== Nuclear pore complex protein Nup85 (NUP85) in Homo sapiens [Q9BW27] (entries 1 to 241 of 724) ==

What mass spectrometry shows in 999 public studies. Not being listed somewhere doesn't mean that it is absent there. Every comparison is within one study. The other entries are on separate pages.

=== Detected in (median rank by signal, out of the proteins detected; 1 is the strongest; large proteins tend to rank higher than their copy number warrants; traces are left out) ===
NCI-H660 cells: no. 1000 of 9500 (1 study)
NIH:OVCAR-3 cells: no. 780 of 4900 (1 study)
Flp-In T-REx 293 cells: no. 1000 of 8300 (1 study)
A549 cells (Homo sapiens with Human adenovirus C serotype 5): no. 860 of 5600 (1 study)
cervical squamous cell carcinoma cells: no. 930 of 6300 (1 study)
head and neck squamous cell carcinoma tumor: no. 1100 of 9200 (1 study)
CD4+ CAR-T cells: no. 860 of 5100 (1 study)
iPSC-derived endothelial cells: no. 1000 of 6700 (1 study)
SaOS-2 cells: no. 1000 of 7000 (1 study)
lymphoma cell lines: no. 1200 of 9100 (1 study)
A2780 cells: no. 1100 of 7300 (3 studies, 1100 to 1600)
low-grade serous ovarian cancer cells: no. 740 of 3400 (1 study)
N/TERT-1 keratinocytes: no. 1100 of 6900 (1 study)
GAMG cells: no. 1100 of 7000 (2 studies, 950 to 1300)
bladder cancer cell lines: no. 960 of 4900 (1 study)
IGROV1 cells: no. 1000 of 5200 (1 study)
NALM-6 cells: no. 1300 of 8100 (1 study)
pleura: no. 1100 of 5500 (1 study)
ES-2 cells: no. 990 of 4800 (1 study)
293T cells: no. 1300 of 7600 (1 study)
CD4+ T cells: no. 1300 of 7700 (2 studies, 770 to 1800)
cultured cancer cells: no. 1300 of 8300 (1 study)
KYSE-270 cells: no. 1300 of 8300 (1 study)
SK-MEL-2 cells: no. 1200 of 6600 (1 study)
Merkel cell carcinoma xenograft tumor (Homo sapiens with Mus musculus): no. 1500 of 11000 (1 study)
Huh7 cells (Homo sapiens with Severe acute respiratory syndrome coronavirus 2): no. 1300 of 7600 (1 study)
Huh7 cells (Homo sapiens with SARS coronavirus): no. 1200 of 6500 (1 study)
293T cells (Homo sapiens with Severe acute respiratory syndrome coronavirus 2): no. 1300 of 7600 (1 study)
A549-hACE2 cells (Homo sapiens with Severe acute respiratory syndrome coronavirus 2): no. 1300 of 6700 (1 study)
HMC3 cells: no. 1400 of 8100 (2 studies, 960 to 1800)
Hs 578T cells: no. 1200 of 5600 (2 studies, 1100 to 1300)
Ewing sarcoma cells: no. 1300 of 7300 (1 study)
A549-hACE2 cells: no. 1300 of 6700 (1 study)
TEX cells: no. 1300 of 6800 (1 study)
MM6 cells: no. 1200 of 5900 (1 study)
iPSC-derived cardiac cells: no. 1300 of 6800 (1 study)
HBLAK cells: no. 810 of 2400 (1 study)
T-REx-293 cells: no. 1400 of 7100 (2 studies, 1300 to 1500)
Capan-2 cells: no. 1200 of 4900 (1 study)
HAP1 cells: no. 1400 of 7000 (12 studies, middle half 950 to 1700)
PLB-985 cells: no. 1300 of 5900 (1 study)
LP-1 cells: no. 1500 of 8100 (1 study)
organotypic epidermis: no. 1400 of 6700 (1 study)
Mono-Mac-6 cells: no. 1300 of 6000 (1 study)
acute myeloid leukemia cells: no. 1100 of 4300 (1 study)
skin tumor: no. 1400 of 6500 (1 study)
TIG-3 cells: no. 1400 of 6700 (1 study)
trophectoderm-like cells: no. 1600 of 8600 (1 study)
ML-2 cells: no. 1300 of 5800 (1 study)
HL-60 cells: no. 1300 of 5500 (4 studies, 910 to 3000)
HD-MB03 cells: no. 1100 of 4300 (2 studies, 1100 to 1200)
HSMM-C3 cells: no. 1100 of 4100 (1 study)
COR-L24 cells: no. 1600 of 8500 (1 study)
RH36 cells: no. 1100 of 4300 (1 study)
Burkitt lymphoma tumor: no. 1200 of 4900 (1 study)
prostate cancer cells: no. 1600 of 8400 (2 studies)
RC-K8 cells: no. 1600 of 7800 (1 study)
MOLM-13 cells: no. 1400 of 5800 (3 studies, 1200 to 1600)
KM12SM cells: no. 1400 of 6700 (1 study)
neural stem cells: no. 1600 of 8400 (2 studies, 1600 to 1700)
SNU-423 cells: no. 1400 of 6600 (1 study)
CaOV3 cells: no. 1300 of 5000 (1 study)
MIA PaCa-2 cells: no. 1400 of 6100 (9 studies, middle half 1200 to 2000)
22Rv1 cells: no. 1300 of 5600 (6 studies, 740 to 2000)
NB1 cells: no. 1600 of 8300 (2 studies, 1400 to 1800)
proximal tubular epithelial cells: no. 1400 of 6400 (1 study)
lentoid bodies: no. 1700 of 8700 (1 study)
iPSC-derived neural cells: no. 1600 of 8300 (1 study)
OCI-Ly1 cells: no. 1600 of 7900 (1 study)
LM3 cells: no. 1300 of 5300 (1 study)
LS180 cells: no. 1900 of 11000 (1 study)
embryonic stem cells: no. 1600 of 7200 (5 studies, 1000 to 1900)
NCI-H292 cells: no. 1400 of 6000 (1 study)
KURAMOCHI cells: no. 1300 of 5100 (1 study)
1321N1 cells: no. 1900 of 11000 (1 study)
VM-Cub-1 cells: no. 910 of 2400 (1 study)
KG-1 cells: no. 1400 of 6000 (1 study)
SW620 cells: no. 1500 of 6500 (5 studies, 1200 to 1700)
OVSAHO cells: no. 1300 of 5000 (1 study)
RD cells: no. 1600 of 7700 (2 studies, 1400 to 1900)
HCCLM3 cells: no. 1400 of 5800 (1 study)
pancreatic stellate cells: no. 1200 of 4200 (1 study)
peripheral blood AML blasts: no. 1400 of 5500 (1 study)
SEM cells: no. 1700 of 8100 (1 study)
SNU-C5 cells (Homo sapiens with Escherichia coli): no. 1800 of 9100 (1 study)
ERα-CALUX cells: no. 1300 of 4700 (1 study)
SKM-1 cells: no. 1500 of 6000 (1 study)
Ewing sarcoma xenograft tumors (Homo sapiens with Mus musculus): no. 1400 of 5600 (1 study)
peripheral blood leukemia cells: no. 1400 of 5600 (3 studies, 1400 to 1500)
SCaBER cells: no. 1400 of 5400 (1 study)
OECM-1 cells: no. 1600 of 6700 (1 study)
cultured breast cell line: no. 1600 of 6900 (1 study)
SU.86.86 cells: no. 1700 of 7900 (1 study)
KM12C cells: no. 1600 of 6800 (1 study)
HaCaT cells: no. 1600 of 7100 (4 studies, 1100 to 2900)
D283 Med cells: no. 1900 of 9600 (1 study)
MEL202 R625G-DEG cells: no. 1800 of 7900 (1 study)
JeKo-1 cells: no. 1500 of 5500 (1 study)
UM-UC-3 cells: no. 1300 of 4100 (2 studies, 1100 to 1500)
OPM-2 cells: no. 1800 of 8100 (1 study)
induced pluripotent stem cells: no. 1700 of 7500 (16 studies, middle half 1500 to 2000)
embryoid bodies: no. 1700 of 7200 (1 study)
PC-3 cells: no. 1500 of 5800 (10 studies, middle half 1400 to 1800)
prostate tumor orthograft (Homo sapiens with Mus musculus): no. 1100 of 3000 (1 study)
LNCaP cells: no. 1500 of 6000 (7 studies, 720 to 2200)
LM2 cells: no. 1700 of 7400 (1 study)
urothelial tumor cells: no. 1200 of 3700 (1 study)
ARPE-19 cells: no. 1600 of 6600 (2 studies, 1500 to 1800)
naive pluripotent stem cells: no. 1300 of 4300 (1 study)
RS4;11 cells: no. 1500 of 5800 (1 study)
SIG-M5 cells: no. 1500 of 5800 (1 study)
UT-7 cells: no. 1500 of 5900 (1 study)
Kasumi-1 cells: no. 1400 of 4500 (3 studies, 1300 to 2300)
valve interstitial cells: no. 1800 of 7600 (1 study)
Huh7 cells: no. 1700 of 7400 (9 studies, middle half 1500 to 2500)
Hep3B2.1-7 cells: no. 1700 of 6600 (1 study)
CD8+ CAR-T cells: no. 1600 of 6400 (1 study)
pancreatic cancer cells: no. 1600 of 6300 (3 studies, 1400 to 3600)
Huh7 cells (Homo sapiens with MERS coronavirus): no. 1700 of 6900 (1 study)
A673 cells: no. 1600 of 5900 (2 studies, 1400 to 1800)
glioblastoma stem cells: no. 1100 of 2900 (2 studies, 810 to 1400)
OV231 cells: no. 1700 of 7200 (1 study)
MFM223 and MDA-MB-231 cells: no. 1700 of 6900 (1 study)
SUIT-2.028 cells: no. 860 of 1700 (1 study)
U2OS cells: no. 1500 of 5000 (19 studies, middle half 1200 to 1700)
medulloblastoma tumor: no. 1900 of 8300 (1 study)
EOL-1 cells: no. 1600 of 5900 (1 study)
EGI-1 cells: no. 1600 of 5800 (1 study)
LPS141 cells: no. 1700 of 6600 (1 study)
ME-1 cells: no. 1600 of 5800 (1 study)
K029A cells: no. 1700 of 6600 (1 study)
hESC-derived organoids: no. 1800 of 7200 (1 study)
AML blasts: no. 1500 of 5000 (1 study)
A549 cells (Homo sapiens with Simian adenovirus Y25 with Severe acute respiratory syndrome coronavirus 2): no. 1700 of 6400 (1 study)
myotubes: no. 1500 of 4800 (1 study)
SNU-C5 cells: no. 1900 of 8000 (1 study)
U-87 MG cells: no. 1800 of 7400 (3 studies, 1600 to 2300)
U1 cells (Homo sapiens with Human immunodeficiency virus 1): no. 1700 of 6400 (1 study)
SK-OV-3 cells: no. 1500 of 4800 (3 studies, 1100 to 2100)
T24 cells: no. 1400 of 4400 (4 studies, 1200 to 2000)
OCI-AML5 cells: no. 1600 of 5900 (1 study)
VCaP cells: no. 1700 of 6300 (2 studies, 1600 to 1800)
K562 cells: no. 1600 of 6000 (22 studies, middle half 1300 to 1800)
U251 cells: no. 1600 of 5400 (3 studies, 1300 to 1800)
MelJuSo cells: no. 1500 of 5000 (2 studies, 1400 to 1700)
SW480 cells: no. 1800 of 6900 (7 studies, 990 to 2300)
A431 cells: no. 1900 of 7900 (3 studies, 1200 to 2200)
KMS-34 cells: no. 1500 of 4700 (1 study)
OCI-AML2 cells: no. 1500 of 5200 (2 studies, 1500 to 1600)
SK-N-BE(2) cells (Homo sapiens with Human alphaherpesvirus 3): no. 1600 of 5600 (1 study)
PSN1 cells: no. 2000 of 8900 (1 study)
EA.hy926 cells: no. 1900 of 7900 (2 studies, 1500 to 2300)
SH-SY5Y cells: no. 1800 of 7300 (14 studies, middle half 1300 to 2000)
ovarian clear cell carcinoma cells: no. 1700 of 6100 (1 study)
HEK293 cells: no. 1700 of 6000 (44 studies, middle half 1500 to 1900)
SK-N-BE(2) cells: no. 1600 of 5600 (1 study)
Flp-In 293 cells: no. 1900 of 7700 (1 study)
MOLT-4 cells: no. 1600 of 5600 (2 studies, 1500 to 1700)
GSC456 glioblastoma stem cells: no. 1800 of 7000 (1 study)
medulloblastoma: no. 1900 of 7700 (2 studies, 1800 to 2000)
brain endothelial cells: no. 2000 of 8500 (1 study)
GP2d cells: no. 1700 of 6200 (1 study)
JHOC-5 cells: no. 1800 of 6900 (2 studies, 1100 to 2500)
HEL cells: no. 1600 of 5500 (1 study)
neural progenitor cells: no. 1900 of 7300 (3 studies, 1200 to 2200)
testis: no. 1700 of 5700 (1 study)
KBM-7 cells: no. 1900 of 7500 (1 study)
HCT116 cells: no. 1700 of 5600 (30 studies, middle half 1500 to 1900)
THP-1 cells (Homo sapiens with Semliki Forest virus): no. 1600 of 4900 (1 study)
KM12L4a cells: no. 1700 of 5600 (1 study)
SET-2 cells: no. 1700 of 5900 (1 study)
OVCAR-3 cells: no. 2100 of 8700 (2 studies, 2000 to 2100)
PC-3 and PC-3M cells: no. 1200 of 2600 (1 study)
Calu-3 cells (Homo sapiens with Severe acute respiratory syndrome coronavirus 2): no. 1900 of 7400 (4 studies, 1100 to 3000)
HT-1080 cells: no. 1600 of 5000 (5 studies, 1400 to 2500)
A549 cells (Homo sapiens with Influenza B virus): no. 1600 of 5300 (1 study)
NCI-H1568 cells: no. 1900 of 7200 (1 study)
kidney endothelial cells: no. 2100 of 8500 (1 study)
iPSC-derived cardiomyocyte differentiation culture: no. 1500 of 4400 (1 study)
A549 cells (Homo sapiens with Influenza A virus): no. 1900 of 7100 (4 studies, 1200 to 2100)
NCI-H23 cells: no. 1700 of 5400 (2 studies, 1000 to 2300)
U937 cells: no. 1700 of 5800 (5 studies, 1400 to 3000)
SUM159PT cells: no. 1700 of 5600 (5 studies, 1100 to 2900)
foreskin fibroblasts: no. 1900 of 7200 (1 study)
PL-21 cells: no. 1700 of 5700 (1 study)
HPAF-II cells: no. 1600 of 4900 (1 study)
urothelial tumoroids: no. 1400 of 3800 (1 study)
A1847 cells: no. 1500 of 4400 (1 study)
LS174T cells: no. 1600 of 4700 (2 studies, 1500 to 1600)
A-498 cells: no. 2000 of 7400 (1 study)
giant cell tumor of bone cells: no. 1900 of 7000 (1 study)
H292 cells: no. 950 of 1700 (1 study)
CD34+ bone marrow cells: no. 1500 of 4100 (1 study)
TT cells: no. 2100 of 8100 (1 study)
HMy2.C1R cells: no. 2100 of 7700 (1 study)
KG-1a cells: no. 1800 of 6000 (1 study)
HFF-1 cells: no. 2000 of 7200 (2 studies, 1900 to 2100)
iPSC-derived neuronal cells: no. 2000 of 7600 (1 study)
iPSC-derived myoblasts: no. 1800 of 5700 (1 study)
HepG2 cells: no. 1800 of 6000 (20 studies, middle half 1600 to 2400)
lung endothelial cells: no. 2200 of 8500 (1 study)
blastocyst: no. 1800 of 5800 (1 study)
pluripotent stem cells: no. 1800 of 5600 (1 study)
Calu-3 cells: no. 2000 of 7400 (2 studies, 920 to 3200)
cardiac endothelial cells: no. 2200 of 8400 (1 study)
osteosarcoma cells: no. 2000 of 7100 (1 study)
memory T cells: no. 1800 of 5500 (1 study)
DU145 cells: no. 1900 of 6200 (2 studies, 1700 to 2000)
tumor pericytes: no. 1800 of 5600 (1 study)
SD-1 cells: no. 1800 of 5700 (1 study)
colon organoids: no. 2100 of 7500 (1 study)
HEL92.1.7 cells: no. 1800 of 5800 (1 study)
QBI-293 cells: no. 2000 of 7000 (1 study)
aortic endothelial cells: no. 2300 of 8600 (1 study)
Jurkat cells: no. 2000 of 6500 (14 studies, middle half 1700 to 2100)
A549-ACE2 cells: no. 1800 of 5700 (3 studies, 1300 to 2200)
A549-ACE2 cells (Homo sapiens with Severe acute respiratory syndrome coronavirus 2): no. 1800 of 5700 (3 studies, 1300 to 2100)
H460 cells: no. 1700 of 4800 (2 studies)
liver endothelial cells: no. 2200 of 8400 (1 study)
amniotic fluid cells: no. 1300 of 2700 (1 study)
MDA-MB-468 cells: no. 1800 of 5600 (5 studies, 1500 to 2800)
NB4 cells: no. 1700 of 4900 (2 studies, 1500 to 1900)
DKFZ-BT40 cells: no. 1800 of 5600 (1 study)
DKFZ-BT66 cells: no. 1900 of 5700 (1 study)
N/TERT keratinocytes: no. 1700 of 4700 (1 study)
RKO cells: no. 1900 of 5900 (7 studies, 1400 to 2800)
iPSC-derived cardiomyocytes: no. 1900 of 6100 (6 studies, 1200 to 2800)
iPS cells: no. 1500 of 3800 (4 studies, 1500 to 2200)
MCF10A cells: no. 2000 of 6300 (7 studies, 900 to 3000)
hematopoietic stem cells: no. 1500 of 3500 (1 study)
blood outgrowth endothelial cells: no. 2300 of 8300 (1 study)
HEK293 Flp-In cells: no. 2300 of 8400 (1 study)
BLM cells: no. 2200 of 7700 (1 study)
cancer-associated fibroblasts: no. 2000 of 6700 (2 studies, 1900 to 2100)
MV4-11 cells: no. 2000 of 6700 (5 studies, 1600 to 2600)
BT-20 cells: no. 2200 of 8100 (1 study)
A549 cells: no. 2000 of 6500 (24 studies, middle half 1600 to 2400)
ACH-3P cells: no. 1300 of 2600 (1 study)
HEK293T cells (Homo sapiens with Severe acute respiratory syndrome coronavirus 2): no. 1800 of 5200 (1 study)
HepAD38 cells: no. 1700 of 4400 (1 study)
trophoblast stem cells: no. 1800 of 5200 (2 studies, 1700 to 2000)